Mus musculus Znf32 Zinc finger protein 32

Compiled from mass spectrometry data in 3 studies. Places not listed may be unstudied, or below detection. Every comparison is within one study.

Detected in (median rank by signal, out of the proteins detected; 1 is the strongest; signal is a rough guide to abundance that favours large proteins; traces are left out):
- bone marrow inflammatory monocytes: rank 2900 of 6700 (1 study)

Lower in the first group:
- activated vs naive [primary B cells from mouse lymph nodes]: 3.9× (n=3)
- LPS and IL-4 (24 h) vs naive [CD19+ B cells sorted from lymph nodes of adult C57BL/6 mice]: quantified only in naive (n=3)
- CD3/CD28 stimulation for 48 h vs not stimulated, Foxk1 knockout [CD8+ T cells from wild-type mice]: quantified only in KO unstimulated (n=4)